# MTPAP (Poly(A) RNA polymerase, mitochondrial) in Homo sapiens [Q9NVV4] (entries 1 to 261 of 523)

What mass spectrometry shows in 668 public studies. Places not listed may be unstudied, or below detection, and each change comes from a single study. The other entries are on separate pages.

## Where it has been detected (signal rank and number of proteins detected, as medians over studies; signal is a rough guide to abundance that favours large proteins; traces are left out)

- KYSE-270 cells: rank 920 of 8300 (1 study)
- GP2d cells: rank 810 of 6200 (1 study)
- ovarian clear cell carcinoma cells: rank 1100 of 6100 (1 study)
- QBI-293 cells: rank 1200 of 7000 (1 study)
- N/TERT-1 keratinocytes: rank 1200 of 6900 (1 study)
- HaCaT cells (Homo sapiens with Human alphaherpesvirus 1): rank 1200 of 5800 (1 study)
- PEO1 cells: rank 1300 of 6300 (1 study)
- Mast97 cells: rank 1600 of 8700 (1 study)
- MDA-MB-231-LM2 cells: rank 1300 of 5600 (1 study)
- KCNR cells: rank 1600 of 8700 (1 study)
- RH36 cells: rank 1200 of 4300 (1 study)
- LNCaP AI cells: rank 1500 of 6700 (1 study)
- 293T cells: rank 1500 of 7600 (1 study)
- NCI-H929 cells: rank 1600 of 8500 (1 study)
- 293T cells (Homo sapiens with Severe acute respiratory syndrome coronavirus 2): rank 1600 of 7600 (1 study)
- MAST109 cells: rank 1700 of 8700 (1 study)
- T-ALL cells: rank 1600 of 7500 (1 study)
- iPSC-derived cardioids: rank 1300 of 4600 (1 study)
- Huh7 cells (Homo sapiens with Severe acute respiratory syndrome coronavirus 2): rank 1700 of 7600 (1 study)
- OV231 cells: rank 1700 of 7200 (1 study)
- Huh7 cells (Homo sapiens with MERS coronavirus): rank 1700 of 6900 (1 study)
- SF188 cells: rank 1100 of 2800 (1 study)
- low-grade serous ovarian cancer cells: rank 1200 of 3400 (1 study)
- OCI-Ly1 cells: rank 1900 of 7900 (1 study)
- D283 Med cells: rank 2000 of 9600 (1 study)
- NCI-H2030 cells: rank 1600 of 5600 (2 studies)
- Calu-3 cells (Homo sapiens with Severe acute respiratory syndrome coronavirus 2): rank 1800 of 7400 (3 studies, 1800 to 2400)
- SK-BR-3 cells: rank 1600 of 5600 (1 study)
- NALM-6 cells: rank 1900 of 8100 (1 study)
- RKO cells: rank 1600 of 5600 (8 studies, middle half 1300 to 1800)
- Flp-In T-REx 293 cells: rank 1900 of 8300 (1 study)
- proximal tubular epithelial cells: rank 1700 of 6400 (1 study)
- embryoid bodies: rank 1800 of 7200 (1 study)
- BT-549 cells: rank 1800 of 7200 (2 studies, 1600 to 2100)
- cultured breast cell line: rank 1800 of 6900 (1 study)
- HEK293A cells: rank 1500 of 4400 (1 study)
- fibroblasts (Homo sapiens with Human betaherpesvirus 5): rank 1800 of 6900 (1 study)
- BT-20 cells: rank 2000 of 8100 (1 study)
- HT-29 cells: rank 1900 of 7100 (6 studies, 1200 to 2900)
- JJN-3 cells: rank 2100 of 8400 (1 study)
- TEX cells: rank 1900 of 6800 (1 study)
- Calu-3 cells: rank 2000 of 7400 (2 studies, 1600 to 2400)
- giant cell tumor of bone cells: rank 1900 of 7000 (1 study)
- PLB-985 cells: rank 1800 of 5900 (1 study)
- brain microvascular endothelial cells: rank 1900 of 6300 (2 studies, 1000 to 2700)
- iPSC-derived neural cells: rank 2100 of 8300 (1 study)
- MCF7 and T47D cells: rank 2000 of 7400 (1 study)
- lymphoma cell lines: rank 2200 of 9100 (1 study)
- MOLT-4 cells: rank 1800 of 5600 (2 studies, 1700 to 1900)
- osteosarcoma cells: rank 2000 of 7100 (1 study)
- LNCaP cells: rank 1900 of 6100 (6 studies, 1500 to 3200)
- KM12L4a cells: rank 1800 of 5600 (1 study)
- Ewing sarcoma xenograft tumors (Homo sapiens with Mus musculus): rank 1800 of 5600 (1 study)
- BLM cells: rank 2100 of 7700 (1 study)
- SK-MEL-147 cells: rank 2200 of 8000 (1 study)
- MEG-01 cells: rank 2100 of 7300 (2 studies, 1800 to 2400)
- HD-MB03 cells: rank 1600 of 4300 (2 studies, 1500 to 1700)
- HT-1080 cells: rank 2300 of 8500 (2 studies)
- A549-hACE2 cells (Homo sapiens with Severe acute respiratory syndrome coronavirus 2): rank 2000 of 6700 (1 study)
- tumor pericytes: rank 1900 of 5600 (1 study)
- A549-hACE2 cells: rank 2100 of 6700 (1 study)
- hepatic stellate cells: rank 2000 of 6400 (1 study)
- LS180 cells: rank 2700 of 11000 (1 study)
- liver sinusoidal endothelial cells: rank 2100 of 6800 (1 study)
- SNU-C5 cells (Homo sapiens with Escherichia coli): rank 2500 of 9100 (1 study)
- HEK293 Flp-In cells: rank 2400 of 8400 (1 study)
- U2OS cells: rank 2100 of 6500 (14 studies, middle half 1400 to 2700)
- bladder cancer cell lines: rank 1800 of 4900 (1 study)
- cultured cancer cells: rank 2400 of 8300 (1 study)
- OVCAR-3 cells: rank 2500 of 8700 (2 studies, 2200 to 2800)
- kidney tubulointerstitium: rank 2200 of 6800 (1 study)
- RC-K8 cells: rank 2400 of 7800 (1 study)
- KM12SM cells: rank 2200 of 6700 (1 study)
- bone marrow mesenchymal stem cells: rank 2300 of 7100 (1 study)
- AsPC-1 cells: rank 2000 of 5300 (2 studies, 1400 to 2500)
- Huh7 cells (Homo sapiens with SARS coronavirus): rank 2200 of 6500 (1 study)
- SU.86.86 cells: rank 2400 of 7900 (1 study)
- cholangiocytes: rank 2300 of 7500 (1 study)
- TT cells: rank 2400 of 8100 (1 study)
- prostate cancer organoids: rank 2300 of 7100 (1 study)
- HFFF2 cells (Homo sapiens with Human betaherpesvirus 5): rank 2300 of 6800 (1 study)
- HEL92.1.7 cells: rank 2100 of 5800 (1 study)
- KM12C cells: rank 2300 of 6800 (1 study)
- HCT116 cells: rank 2100 of 5600 (30 studies, middle half 1900 to 2400)
- SNU-C5 cells: rank 2500 of 8000 (1 study)
- MEL202 R625G-DEG cells: rank 2500 of 7900 (1 study)
- OVCAR-8 cells: rank 2300 of 6300 (2 studies, 2100 to 2400)
- KG-1 cells: rank 2200 of 6000 (1 study)
- HL-60 cells: rank 2200 of 5700 (3 studies, 2100 to 3900)
- A431 cells: rank 2600 of 8000 (2 studies, 2200 to 2900)
- Caco-2 cells (Homo sapiens with Severe acute respiratory syndrome coronavirus 2): rank 2200 of 6100 (2 studies, 2200 to 2300)
- SIG-M5 cells: rank 2200 of 5800 (1 study)
- breast: rank 2200 of 5900 (1 study)
- SUM159PT cells: rank 2100 of 5600 (3 studies, 1300 to 3000)
- KM12 cells: rank 2400 of 6700 (1 study)
- hTERT RPE-1 cells: rank 2400 of 7100 (1 study)
- frontal lobe: rank 1600 of 2900 (1 study)
- A549 cells (Homo sapiens with Human adenovirus C serotype 5): rank 2200 of 5600 (1 study)
- HEK293 cells: rank 2400 of 6700 (38 studies, middle half 1900 to 2800)
- GSC456 glioblastoma stem cells: rank 2500 of 7000 (1 study)
- liver spheroids: rank 2300 of 5900 (1 study)
- heart left ventricle: rank 2400 of 6800 (2 studies, 2100 to 2800)
- Huh7 cells: rank 2500 of 7400 (9 studies, middle half 2100 to 3600)
- OCI-AML2 cells: rank 2300 of 6100 (1 study)
- RD cells: rank 2600 of 7700 (2 studies, 2300 to 3000)
- NCI-H1568 cells: rank 2500 of 7200 (1 study)
- OCI-AML5 cells: rank 2300 of 5900 (1 study)
- COR-L24 cells: rank 2800 of 8500 (1 study)
- Kasumi-1 cells: rank 2100 of 5000 (2 studies, 1800 to 2500)
- LS1034 cells: rank 2700 of 7900 (1 study)
- endometrium: rank 1900 of 4000 (1 study)
- HLE-B3 cells: rank 2100 of 4600 (1 study)
- NB1 cells: rank 2800 of 8300 (2 studies, 2600 to 3000)
- NCI-H1975 cells: rank 2700 of 7900 (1 study)
- NCI-H660 cells: rank 3000 of 9500 (1 study)
- A673 cells: rank 2400 of 5900 (2 studies, 1500 to 3300)
- Jurkat cells: rank 2500 of 6700 (12 studies, middle half 2000 to 3400)
- WaGa cells (Homo sapiens with Merkel cell polyomavirus): rank 2000 of 4200 (1 study)
- CD4+ CAR-T cells: rank 2200 of 5100 (1 study)
- THP-1 macrophages (Homo sapiens with Vaccinia virus): rank 2600 of 7200 (1 study)
- K562 cells: rank 2600 of 6900 (16 studies, middle half 2100 to 3200)
- T47D cells: rank 2400 of 5900 (3 studies, 1600 to 4000)
- 1BR3-hTERT cells: rank 2700 of 7400 (1 study)
- osteoblasts: rank 2600 of 7100 (1 study)
- BT12 cells: rank 1500 of 2400 (1 study)
- SK-MEL-2 cells: rank 2500 of 6600 (1 study)
- MIA PaCa-2 cells: rank 2400 of 6100 (8 studies, middle half 2100 to 2900)
- KG-1a cells: rank 2400 of 6000 (1 study)
- 1321N1 cells: rank 3300 of 11000 (1 study)
- foreskin fibroblasts: rank 2700 of 7200 (1 study)
- iPS cells: rank 2700 of 7100 (2 studies, 2400 to 3000)
- MUTZ-3 cells: rank 2000 of 4200 (1 study)
- prostate cancer cells: rank 3100 of 9600 (1 study)
- HEK293T cells: rank 2500 of 6300 (28 studies, middle half 2000 to 3100)
- iPSC-derived macrophages: rank 3100 of 9100 (1 study)
- MM.1S cells: rank 2600 of 6400 (6 studies, 2000 to 3800)
- MFM223 and MDA-MB-231 cells: rank 2700 of 6900 (1 study)
- SET-2 cells: rank 2500 of 5900 (1 study)
- peripheral blood AML blasts: rank 2400 of 5500 (1 study)
- HEK293T cells (Homo sapiens with Severe acute respiratory syndrome coronavirus 2): rank 2300 of 5200 (1 study)
- BE(2)-C cells: rank 2800 of 7400 (1 study)
- SK-N-BE(2) cells: rank 2600 of 6600 (2 studies, 2500 to 2700)
- occipital artery: rank 2100 of 4200 (1 study)
- iPSC-derived cardiac cells: rank 2700 of 6800 (1 study)
- UT-7 cells: rank 2500 of 5900 (1 study)
- JeKo-1 cells: rank 2400 of 5500 (1 study)
- UM-UC-3 cells: rank 2300 of 5200 (1 study)
- HaCaT cells: rank 3000 of 8400 (3 studies, 1200 to 3200)
- OCI-AML3 cells: rank 2300 of 5100 (2 studies, 2300 to 2400)
- embryonic stem cells: rank 2800 of 7200 (5 studies, 2700 to 2900)
- MCF10A cells: rank 2700 of 6800 (6 studies, 1200 to 3500)
- melanoma: rank 2800 of 7300 (1 study)
- stem cell-derived cerebral organoids: rank 2500 of 5600 (1 study)
- TIG-3 cells: rank 2700 of 6700 (1 study)
- A549-ACE2 cells (Homo sapiens with Severe acute respiratory syndrome coronavirus 2): rank 2500 of 5700 (3 studies, 2400 to 2800)
- A-498 cells: rank 2900 of 7400 (1 study)
- peripheral blood leukemia cells: rank 2500 of 5600 (3 studies, 2300 to 2800)
- neural stem cells: rank 3100 of 8400 (2 studies, 3000 to 3100)
- fibroblasts: rank 2900 of 7300 (3 studies, 2500 to 4400)
- ME-1 cells: rank 2600 of 5800 (1 study)
- HAP1 cells: rank 2800 of 7100 (11 studies, middle half 2200 to 3600)
- UPMM3 cells: rank 1900 of 3200 (1 study)
- A549-ACE2 cells: rank 2600 of 5700 (3 studies, 2400 to 3000)
- HCT-15 cells: rank 2500 of 5400 (1 study)
- RS4;11 cells: rank 2600 of 5800 (1 study)
- gastric cancer cell lines: rank 2900 of 7500 (1 study)
- HFFF2 cells: rank 2800 of 6700 (1 study)
- induced pluripotent stem cells: rank 3000 of 7700 (14 studies, middle half 2400 to 3300)
- MOLM-13 cells: rank 2600 of 5800 (3 studies, 1300 to 2700)
- CD4+ T cells: rank 3000 of 7700 (2 studies, 1500 to 4500)
- U937 cells: rank 2700 of 6100 (4 studies, 1900 to 2800)
- T-REx-293 cells: rank 2900 of 7100 (2 studies)
- AC16 cells: rank 2800 of 6500 (2 studies, 2500 to 3000)
- HMy2.C1R cells: rank 3000 of 7700 (1 study)
- MDA-MB-231 cells: rank 2600 of 5700 (21 studies, middle half 1900 to 3100)
- NCI-H292 cells: rank 2700 of 6000 (1 study)
- BT-474 cells: rank 2700 of 6100 (3 studies, 980 to 3700)
- OE33 cells: rank 2600 of 5500 (1 study)
- SW48 cells: rank 2000 of 3400 (1 study)
- lung: rank 3300 of 8800 (3 studies, 2800 to 4700)
- A549 cells (Homo sapiens with Influenza A virus): rank 3200 of 8600 (3 studies, 1800 to 3600)
- SK-MEL-28 cells: rank 3600 of 11000 (1 study)
- T24 cells: rank 3100 of 7700 (2 studies, 2200 to 3900)
- U-87 MG cells: rank 3000 of 7400 (3 studies, 1600 to 4900)
- A549 cells: rank 2900 of 6700 (22 studies, middle half 2200 to 3200)
- MCF-7 cells: rank 2800 of 6500 (18 studies, middle half 2400 to 3300)
- Ramos cells: rank 2900 of 6600 (3 studies, 2600 to 4000)
- QH cells: rank 2100 of 3500 (1 study)
- RCC4 cells: rank 2800 of 6300 (1 study)
- 92-1 cells: rank 1900 of 2900 (1 study)
- pancreatic neuroendocrine neoplasm: rank 3000 of 7000 (1 study)
- SW1463 cells: rank 3300 of 8600 (1 study)
- hepatocytes: rank 2600 of 5200 (2 studies, 2100 to 3000)
- U1 cells (Homo sapiens with Human immunodeficiency virus 1): rank 2900 of 6400 (1 study)
- OECM-1 cells: rank 2900 of 6700 (1 study)
- urothelial cells: rank 3100 of 7500 (1 study)
- HPAC cells: rank 2800 of 6100 (1 study)
- iPSC-derived retinal pigment epithelium: rank 3100 of 7600 (1 study)
- PSN1 cells: rank 3400 of 8900 (1 study)
- OPM-2 cells: rank 3300 of 8100 (1 study)
- EOL-1 cells: rank 2800 of 5900 (1 study)
- ML-2 cells: rank 2800 of 5800 (1 study)
- HepG2 cells: rank 3000 of 7000 (16 studies, middle half 2600 to 3300)
- DLD-1 cells: rank 2500 of 4600 (7 studies, 1500 to 4400)
- urothelial cells (Homo sapiens with BK polyomavirus): rank 3200 of 7500 (1 study)
- OV81.2 cells: rank 3100 of 7200 (1 study)
- THP-1 macrophages: rank 2700 of 5500 (3 studies, 2700 to 3700)
- mammary xenograft tumor (Homo sapiens with Mus musculus): rank 3300 of 8100 (1 study)
- A549 cells (Homo sapiens with Severe acute respiratory syndrome coronavirus 2): rank 2500 of 4500 (3 studies, 2000 to 2700)
- H1299 cells: rank 3200 of 7300 (3 studies, 2800 to 3200)
- A549 cells (Homo sapiens with Simian adenovirus Y25 with Severe acute respiratory syndrome coronavirus 2): rank 3000 of 6400 (1 study)
- interventricular septum: rank 2700 of 5400 (1 study)
- SK-N-BE(2) cells (Homo sapiens with Human alphaherpesvirus 3): rank 2800 of 5600 (1 study)
- SK-MEL-239 cells: rank 2500 of 4700 (1 study)
- LS174T cells: rank 2600 of 4700 (2 studies, 2100 to 3000)
- induced neurons: rank 3300 of 7600 (3 studies, 2500 to 4300)
- PANC-1 cells: rank 3300 of 7800 (3 studies, 2200 to 4100)
- THP-1 cells: rank 2900 of 6000 (10 studies, middle half 2600 to 3300)
- colorectal cancer organoids: rank 3000 of 6300 (2 studies, 2100 to 3800)
- CuFi-5 cells: rank 2300 of 3700 (1 study)
- iPSC-derived astrocytes (Homo sapiens with JC polyomavirus): rank 3300 of 7600 (1 study)
- KBM-7 cells: rank 3300 of 7500 (1 study)
- AML cells: rank 2900 of 6000 (3 studies, 2200 to 3600)
- SH-SY5Y cells: rank 3400 of 8000 (10 studies, middle half 2600 to 3700)
- myocardium: rank 2900 of 6000 (1 study)
- SW620 cells: rank 3100 of 6700 (4 studies, 2200 to 3200)
- enteroids: rank 3000 of 6300 (1 study)
- renal proximal tubular epithelial cells (Homo sapiens with BK polyomavirus): rank 3300 of 7500 (1 study)
- fibroblasts (Homo sapiens with human cytomegalovirus): rank 3100 of 6600 (1 study)
- renal proximal tubular epithelial cells: rank 3300 of 7500 (1 study)
- DU145 cells: rank 3000 of 6000 (1 study)
- kidney tubular epithelial cells: rank 3700 of 9200 (1 study)
- SD-1 cells: rank 2900 of 5700 (1 study)
- LGG275 astrocytoma cells: rank 2800 of 5300 (1 study)
- HepAD38 cells: rank 2500 of 4400 (1 study)
- cardiac microtissue: rank 2200 of 3300 (1 study)
- cervical squamous cell carcinoma cells: rank 3100 of 6300 (1 study)
- LPS141 cells: rank 3200 of 6600 (1 study)
- SK-N-BE(2)-C cells: rank 2700 of 4700 (1 study)
- mesangial cells: rank 3200 of 6800 (1 study)
- bone marrow plasma cells: rank 3000 of 5900 (1 study)
- mesenchymal stem cells: rank 3200 of 6900 (2 studies, 2000 to 4500)
- MV4-11 cells: rank 3200 of 6700 (5 studies, 2700 to 4200)
- soleus muscle: rank 3000 of 5800 (1 study)
- NB4 cells: rank 3000 of 6000 (1 study)
- telencephalic organoids: rank 3000 of 5900 (1 study)
- SW480 cells: rank 3300 of 6900 (7 studies, 2900 to 4300)
- 143B cells: rank 2600 of 4500 (1 study)
- HFFF-TERT fibroblasts (Homo sapiens with Human betaherpesvirus 5): rank 3300 of 7000 (2 studies, 3100 to 3500)
- luminal progenitor cells: rank 3000 of 5800 (1 study)
- cancer cell lines: rank 3300 of 6900 (2 studies, 2200 to 4400)
- HUVEC: rank 3200 of 6500 (5 studies, 2500 to 5200)
- H460 cells: rank 3200 of 6500 (1 study)
- A549-ACE2 cells (Homo sapiens with Severe acute respiratory syndrome-related coronavirus): rank 3000 of 5700 (1 study)
- K029A cells: rank 3200 of 6600 (1 study)
- ERα-CALUX cells: rank 2700 of 4700 (1 study)
- PC-3 cells: rank 3400 of 7500 (5 studies, 2900 to 5100)
- keratinocytes: rank 2500 of 4000 (1 study)
- synovial membrane: rank 3300 of 7000 (1 study)
- SKM-1 cells: rank 3100 of 6000 (1 study)
- iPSC-derived cardiomyocytes: rank 3200 of 6400 (4 studies, 2900 to 3500)